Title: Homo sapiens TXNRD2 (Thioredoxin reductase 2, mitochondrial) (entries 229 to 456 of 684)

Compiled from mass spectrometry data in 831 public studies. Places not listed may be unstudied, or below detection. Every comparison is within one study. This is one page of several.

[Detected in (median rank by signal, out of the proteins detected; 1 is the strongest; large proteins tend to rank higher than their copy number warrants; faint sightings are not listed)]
  ML-2 cells	rank 2400 of 5800 (1 study)
  HUVEC	rank 2600 of 7300 (4 studies, 1700 to 4000)
  pancreatic cancer cells	rank 2500 of 6300 (3 studies, 1700 to 2700)
  Caki-2 cells	rank 1800 of 3300 (1 study)
  92-1 cells	rank 1700 of 2900 (1 study)
  diffuse intrinsic pontine glioma cells	rank 1800 of 3300 (1 study)
  143B cells	rank 2100 of 4500 (1 study)
  pancreatic tumor	rank 2900 of 8200 (2 studies, 2700 to 3000)
  MCF-7 cells	rank 2500 of 6100 (20 studies, middle half 2100 to 2700)
  glioblastoma stem cells	rank 1600 of 2500 (1 study)
  HepAD38 cells	rank 2100 of 4400 (1 study)
  skin	rank 2100 of 4300 (2 studies, 1800 to 2400)
  HFFF-TERT fibroblasts (Homo sapiens with Human betaherpesvirus 5)	rank 2700 of 7000 (2 studies, 1600 to 3700)
  HMC3 cells	rank 2900 of 8100 (2 studies, 2800 to 2900)
  JJN-3 cells	rank 2900 of 8400 (1 study)
  Hs 578T cells	rank 2400 of 5800 (1 study)
  pericytes (Homo sapiens with Human immunodeficiency virus 1 with Severe acute respiratory syndrome coronavirus 2)	rank 2600 of 6500 (1 study)
  CD8+ T cell clones	rank 1700 of 2800 (1 study)
  A2780 cells	rank 2800 of 7300 (3 studies, 1900 to 3100)
  monocyte-derived mature dendritic cells	rank 2000 of 3900 (1 study)
  adipocytes	rank 2000 of 3700 (2 studies, 920 to 3000)
  IGROV1 cells	rank 2300 of 5200 (1 study)
  pericytes (Homo sapiens with Severe acute respiratory syndrome coronavirus 2)	rank 2600 of 6500 (1 study)
  NB4 cells	rank 2300 of 4900 (2 studies, 1900 to 2600)
  keratinocytes	rank 2000 of 3900 (4 studies, 1500 to 2500)
  A431/CCKBR cells	rank 1900 of 3500 (1 study)
  KM12L4a cells	rank 2400 of 5600 (1 study)
  umbilical vein endothelial cells	rank 2500 of 5900 (3 studies, 2100 to 3600)
  hippocampus	rank 2100 of 4200 (3 studies, 1600 to 2400)
  KYSE-270 cells	rank 3000 of 8300 (1 study)
  testis	rank 2000 of 3900 (2 studies, 1100 to 3000)
  naive T cells	rank 2400 of 5400 (1 study)
  placenta barrier model	rank 2700 of 7000 (1 study)
  AML cells	rank 2500 of 5800 (4 studies, 1100 to 3200)
  OCI-AML3 cells	rank 2200 of 4300 (3 studies, 1300 to 2800)
  CHME3 cells	rank 2000 of 3800 (1 study)
  HEK293T cells	rank 2500 of 5700 (28 studies, middle half 2100 to 3200)
  colorectal adenoma	rank 2600 of 6300 (2 studies, 2600 to 2700)
  esophagus	rank 2600 of 6000 (1 study)
  colorectal cancer organoid cells	rank 2300 of 4700 (2 studies, 1700 to 2800)
  A549 cells	rank 2800 of 7200 (19 studies, middle half 2400 to 3200)
  TEX cells	rank 2700 of 6800 (1 study)
  iPSC-derived neurons	rank 3000 of 8100 (3 studies, 1900 to 4700)
  PLB-985 cells	rank 2600 of 5900 (1 study)
  high-grade glioma	rank 2300 of 4600 (1 study)
  kidney tubular epithelial cells	rank 3200 of 9200 (1 study)
  T47D cells	rank 2300 of 4700 (4 studies, 1300 to 4600)
  293T cells (Homo sapiens with Severe acute respiratory syndrome coronavirus 2)	rank 2900 of 7600 (1 study)
  PNT1A cells	rank 2400 of 5300 (1 study)
  HFFF2 cells	rank 2700 of 6700 (1 study)
  OV81.2 cells	rank 2800 of 7200 (1 study)
  OE33 cells	rank 2000 of 3700 (1 study)
  CD4+CCR6+ T cells	rank 2400 of 5000 (1 study)
  dermal fibroblasts	rank 2600 of 5700 (6 studies, 2100 to 4000)
  glioblastoma cells	rank 2800 of 6800 (4 studies, 2000 to 3200)
  A549 cells (Homo sapiens with Influenza A virus)	rank 3100 of 8600 (3 studies, 2500 to 3500)
  AC16 cells	rank 2700 of 6500 (2 studies, 2100 to 3400)
  EOL-1 cells	rank 2600 of 5900 (1 study)
  Huh-7 Lunet cells	rank 1800 of 2700 (1 study)
  PL-21 cells	rank 2600 of 5700 (1 study)
  ES-2 cells	rank 2400 of 4800 (1 study)
  renal proximal tubular epithelial cells	rank 3000 of 7500 (1 study)
  cortical organoids	rank 2500 of 5400 (2 studies, 2100 to 3000)
  NB1 cells	rank 3200 of 8300 (2 studies, 2600 to 3800)
  RD cells	rank 3000 of 7700 (2 studies, 2900 to 3200)
  medulloblastoma	rank 3000 of 7700 (2 studies, 2200 to 3900)
  RPE1 cells	rank 2300 of 4200 (2 studies, 2000 to 2600)
  colorectal tumor	rank 2500 of 5100 (4 studies, 2100 to 4300)
  frontal cortex	rank 2200 of 3900 (4 studies, 1300 to 2600)
  motor cortex	rank 1900 of 3000 (1 study)
  Huh7 cells (Homo sapiens with SARS coronavirus)	rank 2800 of 6500 (1 study)
  jejunal enterocytes	rank 2700 of 6200 (1 study)
  coronary artery endothelial cells	rank 2200 of 3900 (4 studies, 940 to 3000)
  prostate cancer cells	rank 2900 of 7100 (3 studies, 770 to 4800)
  muscle-tendon tissue	rank 1900 of 3000 (1 study)
  HFFF-TERT fibroblasts	rank 2900 of 6900 (2 studies, 2600 to 3200)
  Ramos cells	rank 2900 of 6700 (2 studies, 2800 to 2900)
  U2OS cells	rank 2800 of 6400 (15 studies, middle half 2400 to 4100)
  colon submucosa/wall	rank 1900 of 3000 (1 study)
  CD8+ T cells	rank 1900 of 2900 (1 study)
  KBM-7 cells	rank 3100 of 7500 (1 study)
  synovial membrane	rank 3000 of 7000 (1 study)
  skin fibroblasts	rank 2500 of 5100 (4 studies, 2200 to 3700)
  SKM-1 cells	rank 2800 of 6000 (1 study)
  breast	rank 2700 of 5900 (1 study)
  olfactory bulb	rank 1900 of 2700 (1 study)
  ovarian carcinoma	rank 2400 of 4400 (1 study)
  brainstem	rank 2300 of 4000 (1 study)
  HFFF-TERT fibroblasts (Homo sapiens with Vaccinia virus)	rank 3000 of 6900 (2 studies, 2700 to 3300)
  SK-N-BE(2) cells (Homo sapiens with Human alphaherpesvirus 3)	rank 2700 of 5600 (1 study)
  NCI-H838 cells	rank 2000 of 3100 (1 study)
  cardiac fibroblasts	rank 2300 of 3900 (1 study)
  OPM-2 cells	rank 3200 of 8100 (1 study)
  aortic endothelial cells	rank 2800 of 6100 (2 studies, 1800 to 3900)
  mitral valve	rank 2000 of 3000 (1 study)
  bronchial epithelial cells	rank 2400 of 4600 (2 studies, 1100 to 3800)
  Capan-2 cells	rank 2500 of 4900 (1 study)
  peripheral blood mononuclear cells	rank 2800 of 6100 (4 studies, 1400 to 3600)
  MCF7-TR cells	rank 2000 of 3100 (1 study)
  patient-derived tumoroids	rank 3000 of 6600 (1 study)
  CD4+ CAR-T cells	rank 2600 of 5100 (1 study)
  U937 cells	rank 2800 of 5800 (5 studies, 2400 to 3900)
  colon mucosa	rank 2200 of 3700 (4 studies, 1500 to 2500)
  BLM cells	rank 3200 of 7700 (1 study)
  memory T cells	rank 2700 of 5500 (1 study)
  HCCLM3 cells	rank 2800 of 5800 (1 study)
  renal proximal tubular epithelial cells (Homo sapiens with BK polyomavirus)	rank 3200 of 7500 (1 study)
  glioblastoma tumor	rank 2100 of 3100 (1 study)
  astrocytes (Homo sapiens with Human immunodeficiency virus 1 with Severe acute respiratory syndrome coronavirus 2)	rank 2700 of 5600 (1 study)
  OCI-AML5 cells	rank 2800 of 5900 (1 study)
  HEK293A cells	rank 2400 of 4400 (1 study)
  Calu-3 cells (Homo sapiens with Severe acute respiratory syndrome coronavirus 2)	rank 3200 of 7400 (3 studies, 2100 to 4900)
  pancreatic stellate cells	rank 2400 of 4200 (1 study)
  liver sinusoidal endothelial cells	rank 3100 of 6800 (1 study)
  A-498 cells	rank 3200 of 7400 (1 study)
  Huh7 cells (Homo sapiens with MERS coronavirus)	rank 3100 of 6900 (1 study)
  vertebra bone marrow	rank 2700 of 5400 (1 study)
  LNCaP AI cells	rank 3000 of 6700 (1 study)
  myotubes	rank 2600 of 4800 (1 study)
  HPAF-II cells	rank 2600 of 4900 (1 study)
  OCI cells	rank 2000 of 2900 (1 study)
  WM239A cells	rank 3200 of 7200 (1 study)
  neuroepithelial stem cells	rank 2100 of 3200 (1 study)
  blood neutrophils	rank 2500 of 4300 (5 studies, 1300 to 3100)
  brown adipocytes	rank 2100 of 3100 (1 study)
  Ewing sarcoma xenograft tumors (Homo sapiens with Mus musculus)	rank 2800 of 5600 (1 study)
  astrocytes (Homo sapiens with Severe acute respiratory syndrome coronavirus 2)	rank 2800 of 5600 (1 study)
  cultured breast cell line	rank 3100 of 6900 (1 study)
  CD34+ bone marrow cells	rank 2400 of 4100 (1 study)
  Panc 10.05 cells	rank 2800 of 5500 (1 study)
  MOLT-4 cells	rank 2800 of 5600 (2 studies, 2500 to 3100)
  DKFZ-BT40 cells	rank 2800 of 5600 (1 study)
  JeKo-1 cells	rank 2800 of 5500 (1 study)
  midbrain organoids	rank 3000 of 6300 (1 study)
  LM3 cells	rank 2800 of 5300 (1 study)
  T2 cells	rank 2600 of 4700 (1 study)
  UM-UC-3 cells	rank 2700 of 5200 (1 study)
  Flp-In T-REx 293 cells	rank 3500 of 8300 (1 study)
  endothelial colony forming cells	rank 3500 of 8300 (1 study)
  SNU-423 cells	rank 3100 of 6600 (1 study)
  HFFF-TERT fibroblasts (Homo sapiens with human cytomegalovirus)	rank 2900 of 5800 (1 study)
  bile duct	rank 2600 of 4600 (1 study)
  SIG-M5 cells	rank 3000 of 5800 (1 study)
  KG-1 cells	rank 3000 of 6000 (1 study)
  DLD-1 cells	rank 3700 of 9300 (2 studies, 3500 to 4000)
  colon goblet cells	rank 3200 of 6800 (1 study)
  ileum	rank 2300 of 3500 (1 study)
  blood outgrowth endothelial cells	rank 3500 of 8300 (1 study)
  CD4+ T cells	rank 3400 of 7700 (2 studies, 3300 to 3600)
  cancer cell lines	rank 3200 of 6900 (2 studies, 2100 to 4400)
  HAP1 cells	rank 3300 of 7100 (10 studies, middle half 2900 to 3700)
  hepatic stellate cells	rank 3100 of 6400 (1 study)
  endothelial cells	rank 2600 of 4300 (1 study)
  SK-BR-3 cells	rank 2600 of 4500 (2 studies, 1800 to 3400)
  kidney tubules	rank 2800 of 5000 (1 study)
  pelvis bone marrow	rank 2900 of 5500 (1 study)
  HEK293 Flp-In cells	rank 3600 of 8400 (1 study)
  SW48 cells	rank 2300 of 3400 (1 study)
  DU145 cells	rank 3100 of 6200 (2 studies, 2000 to 4200)
  HEL92.1.7 cells	rank 3000 of 5800 (1 study)
  SK-N-SH cells (Homo sapiens with West Nile virus)	rank 2200 of 3200 (1 study)
  SK-N-SH cells	rank 2300 of 3300 (1 study)
  A375 cells	rank 3300 of 7100 (4 studies, 1900 to 3800)
  AGS cells	rank 2900 of 5300 (3 studies, 2600 to 3200)
  anterior lens capsule	rank 2900 of 5500 (1 study)
  1BR3-hTERT cells	rank 3400 of 7400 (1 study)
  subcutaneous adipose tissue	rank 2800 of 4800 (2 studies, 2400 to 3100)
  CuFi-5 cells	rank 2400 of 3700 (1 study)
  LPS141 cells	rank 3300 of 6600 (1 study)
  colon	rank 2700 of 4400 (5 studies, 1800 to 2800)
  PC-3 cells	rank 3400 of 7200 (6 studies, 2400 to 4500)
  pancreatic stroma	rank 2900 of 5300 (1 study)
  fibroblasts	rank 3400 of 7300 (3 studies, 2800 to 3900)
  MM.1S cells	rank 3400 of 6900 (4 studies, 2300 to 5100)
  Calu-3 cells	rank 3500 of 7400 (2 studies, 2000 to 5000)
  iPSC-derived astrocytes	rank 3400 of 6900 (2 studies, 3200 to 3600)
  A549-hACE2 cells (Homo sapiens with Severe acute respiratory syndrome coronavirus 2)	rank 3400 of 6700 (1 study)
  skull	rank 2900 of 5100 (1 study)
  A549-hACE2 cells	rank 3400 of 6700 (1 study)
  Caco-2 cells	rank 2900 of 4900 (6 studies, 1200 to 3300)
  dental pulp stem cells	rank 2700 of 4400 (1 study)
  cardiac endothelial cells	rank 3800 of 8400 (1 study)
  urothelial tumor cells	rank 2500 of 3700 (1 study)
  A549 cells (Homo sapiens with Simian adenovirus Y25 with Severe acute respiratory syndrome coronavirus 2)	rank 3300 of 6400 (1 study)
  dermal lymphatic endothelial cells	rank 2800 of 4600 (1 study)
  T cells	rank 3000 of 5300 (2 studies, 2700 to 3300)
  LX-2 cells	rank 3600 of 7300 (2 studies, 2200 to 4900)
  HFFF2 cells (Homo sapiens with Human betaherpesvirus 5)	rank 3400 of 6800 (1 study)
  glioma stem cells	rank 3900 of 8500 (2 studies, 3400 to 4300)
  RKO cells	rank 3400 of 6500 (6 studies, 2200 to 4200)
  luminal progenitor cells	rank 3200 of 5800 (1 study)
  HCT116 cells	rank 3500 of 7000 (12 studies, middle half 2900 to 3900)
  skin organoid epidermis	rank 3500 of 7100 (1 study)
  Panc-1 cells	rank 3400 of 6600 (5 studies, 2300 to 5400)
  Caco-2 cells (Homo sapiens with Severe acute respiratory syndrome coronavirus 2)	rank 3000 of 5100 (4 studies, 2400 to 3500)
  mesenchymal stem cells	rank 3500 of 6900 (2 studies, 3300 to 3700)
  enteroids	rank 3400 of 6300 (1 study)
  NALM-6 cells	rank 3800 of 8100 (1 study)
  gastric cancer cell lines	rank 3700 of 7500 (1 study)
  JHOC-5 cells	rank 3500 of 6900 (2 studies, 2400 to 4600)
  AMO-1 cells	rank 3100 of 5300 (1 study)
  NCI-H292 cells	rank 3300 of 6000 (1 study)
  skull bone marrow	rank 2800 of 4300 (1 study)
  colon organoids	rank 3700 of 7500 (1 study)
  ARPE-19 cells	rank 3500 of 6600 (2 studies, 3400 to 3500)
  breast tumor	rank 3000 of 4900 (3 studies, 1300 to 3600)
  RPTEC/TERT1 cells	rank 2700 of 4000 (1 study)
  neutrophils	rank 3000 of 5000 (1 study)
  iPSC-derived myoblasts	rank 3200 of 5700 (1 study)
  RS4;11 cells	rank 3300 of 5800 (1 study)
  EBC-1 cells	rank 3600 of 7100 (1 study)
  HCC1937 cells	rank 2700 of 4100 (1 study)
  Huh7 xenograft tumor (Homo sapiens with Mus musculus)	rank 2900 of 4400 (1 study)
  liver endothelial cells	rank 4000 of 8400 (1 study)
  jejunal mucosa	rank 3500 of 6400 (1 study)
  pleura	rank 3200 of 5500 (1 study)
  RC-K8 cells	rank 3800 of 7800 (1 study)
  GAMG cells	rank 3600 of 7000 (2 studies, 3100 to 4100)
  medulloblastoma tumor	rank 4000 of 8300 (1 study)
  intestinal epithelial cell monolayers	rank 3200 of 5500 (1 study)
  MM6 cells	rank 3400 of 5900 (1 study)
  dentate gyrus	rank 3100 of 4900 (1 study)
  SW1990 cells	rank 3700 of 7000 (1 study)
  Mono-Mac-6 cells	rank 3500 of 6000 (1 study)
  ovarian clear cell carcinoma cells	rank 3500 of 6100 (1 study)
  KG-1a cells	rank 3500 of 6000 (1 study)
  articular chondrocytes	rank 3800 of 7200 (1 study)
  fibroblasts (Homo sapiens with Murine respirovirus)	rank 3900 of 7300 (1 study)